**sulfate adenylyltransferase (cysN), Burkholderia cenocepacia [B4E8V4]**

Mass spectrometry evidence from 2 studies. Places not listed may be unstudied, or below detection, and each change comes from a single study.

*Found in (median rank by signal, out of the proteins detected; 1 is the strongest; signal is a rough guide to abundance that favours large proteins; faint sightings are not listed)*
- cultured cells [rank 960 of 2200 (2 studies, 840 to 1100)]

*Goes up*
- pglL deletion vs wild type [Burkholderia cenocepacia K56-2 whole cells grown in LB]: 1.6× (n=5)
- OGC deletion vs wild type [Burkholderia cenocepacia K56-2 whole cells grown in LB]: 1.6× (n=5)